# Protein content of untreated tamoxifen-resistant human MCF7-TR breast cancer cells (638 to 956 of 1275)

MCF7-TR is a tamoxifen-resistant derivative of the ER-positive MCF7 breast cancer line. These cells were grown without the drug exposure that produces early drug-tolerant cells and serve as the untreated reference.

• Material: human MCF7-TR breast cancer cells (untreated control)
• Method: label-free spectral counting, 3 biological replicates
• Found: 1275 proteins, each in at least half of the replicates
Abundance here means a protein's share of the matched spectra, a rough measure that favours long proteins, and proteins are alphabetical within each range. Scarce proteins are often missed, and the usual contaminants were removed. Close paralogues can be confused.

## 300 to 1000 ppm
• ACAT2
• ACLY
• ACTN3
• ADH5
• ADRM1
• AHSA1
• AIP
• ANP32A
• ANP32B
• AP2A2
• ARHGDIA
• ARL3
• ARMT1
• ARPP19
• ATP5ME
• ATXN2L
• BLVRA
• BOLA2
• CBX3
• CCDC47
• CDC73
• CLTB
• CSDE1
• CSK
• CSTF2
• DAP3
• DDB1
• DDX5
• DENR
• DIP2B
• DLAT
• DNAJB6
• DNASE2
• DRG1
• DYNLL1
• ECH1
• EEF1G
• EFTUD2
• EIF5A
• ELAPOR1
• EPB41L5
• ERP29
• ESYT1
• ESYT2
• FAM3C
• FARSB
• FKBP1A
• G3BP2
• GIPC1
• GLUL
• GOLM1
• GSPT1
• GSR
• HIBADH
• HINT1
• HMGB3
• HNRNPA0
• HNRNPH1
• HNRNPR
• HPRT1
• IARS1
• KYNU
• LMAN1
• LPP
• LTA4H
• MACROH2A1
• MARS1
• MCCC2
• MDC1
• NAA10
• NAP1L4
• NDUFA7
• NDUFV2
• NHP2
• NOL3
• NONO
• NOP56
• NSF
• NUP62
• OAT
• OCIAD1
• PAFAH1B3
• PDLIM7
• PEX11B
• PGRMC1
• PKIB
• PKP3
• POLR1G
• PPP1R2
• PPP2R1A
• PRDX3
• PRMT5
• PRPF40A
• PSMA3
• PSMA4
• PSMA5
• PSMB2
• PSMB3
• PYCR1
• PYCR2
• PYGL
• RAB14
• RAB21
• RAB6A
• RAD23A
• RANGAP1
• RARS1
• RAVER1
• REEP5
• RGS10
• RHOT2
• RPL10A
• RPL11
• RPL34
• RPLP1
• RPRD2
• RPS16
• RPS25
• RPS27
• RPS8
• SCAF4
• SCAMP4
• SCRIB
• SEC11A
• SEC63
• SEPHS1
• SEPTIN2
• SHMT2
• SLC12A2
• SLC25A10
• SLC25A11
• SLC25A4
• SLC35B2
• SMARCE1
• SNX1
• SPTBN2
• SRP54
• STK10
• STT3B
• STX12
• STX7
• SUMO3
• TARDBP
• TCEA1
• TCEAL3
• TECR
• TMA7
• TOM1L1
• TP53BP1
• TRAP1
• TRPS1
• TWF1
• TWF2
• TXNDC17
• U2AF2
• UBQLN2
• USP15
• USP5
• VTA1
• WASHC2A
• WASHC2C
• WBP11
• WDR43
• YWHAQ
• ZC3H18

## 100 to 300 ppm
• AGR2
• AK3
• ALDOC
• ALKBH5
• APOOL
• ARFGAP1
• ATOX1
• ATP5F1C
• ATP5F1D
• BTF3
• CAPZA2
• CCDC124
• CD9
• CDK1
• CIRBP
• CKMT1A
• CLTA
• CMBL
• CNPY2
• COPB1
• COPE
• CPOX
• CPT1A
• CSTF2T
• CTSB
• CYC1
• DBN1
• DBNL
• DCTN2
• DDX3X
• DERL2
• DHX9
• DIAPH1
• DNAJB11
• DNAJB12
• DNAJC8
• DNPEP
• DPP3
• DTD1
• EBP
• EEF1E1
• EHD1
• EIF4EBP1
• ELOB
• EPS15
• ESD
• ETFB
• FAU
• FBL
• FDFT1
• FEN1
• FXR1
• GALNT6
• GNB1
• GNS
• HACD2
• HEATR6
• HEBP2
• HEXB
• HID1
• HMOX2
• HNRNPAB
• HNRNPD
• HP1BP3
• HSD17B12
• IDH1
• IDI1
• IGF2R
• INF2
• IPO4
• IPO5
• IRF2BP2
• ITPA
• JUP
• LAD1
• LANCL1
• LETM1
• LMCD1
• LRRC47
• LRRC59
• LSS
• MBNL1
• MBOAT7
• MESD
• MYBBP1A
• MYL6
• NACA
• NAT10
• NCOA3
• NDUFAF2
• NSUN2
• OGFR
• PAFAH1B2
• PCYOX1
• PELP1
• PFKL
• PHIP
• PNP
• POLE3
• PPM1G
• PRKAR2A
• PSMB1
• PSMC4
• PSMC6
• PSMD3
• PSMD9
• PTPA
• Q6ZSR9 – Uncharacterized protein FLJ45252
• RER1
• RHOA
• RNF114
• ROMO1
• RPL14
• RPL15
• RPL32
• RPL36A
• RPS26
• S100A14
• SAFB2
• SAP30BP
• SARNP
• SARS1
• SCCPDH
• SELENBP1
• SGPL1
• SLTM
• SMN1
• SNRPD3
• SNW1
• SORD
• SRPRB
• STK26
• STRN
• SUMO1
• SYNGR2
• TBL2
• TGOLN2
• TMSB10
• TOM1
• TOMM6
• TPP2
• TRAM1
• TRIM33
• TRIR
• TTC1
• TXNDC12
• TXNL1
• TXNRD1
• UFM1
• USP10
• VAT1
• YARS1
• YTHDF2
• ZFR